Title: Trypanosoma cruzi TCDM_07522 (C2H2-type domain-containing protein)

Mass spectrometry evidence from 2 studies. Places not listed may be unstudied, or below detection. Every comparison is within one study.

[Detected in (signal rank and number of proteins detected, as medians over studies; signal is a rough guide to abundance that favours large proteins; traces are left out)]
  cultured cells [no. 1800 of 3700 (1 study)]

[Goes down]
  Trypanosoma cruzi Sylvio X10 metacyclic trypomastigotes purified from culture vs Trypanosoma cruzi Sylvio X10 epimastigotes from axenic culture | metacyclic trypomastigotes vs epimastigotes | 4.5× (n=4)
  Trypanosoma cruzi Sylvio X10 cell culture-derived trypomastigotes from infected H9-C2 cardiomyocyte cultures vs Trypanosoma cruzi Sylvio X10 epimastigotes from axenic culture | cell-derived trypomastigotes vs epimastigotes | 5.2× (n=4)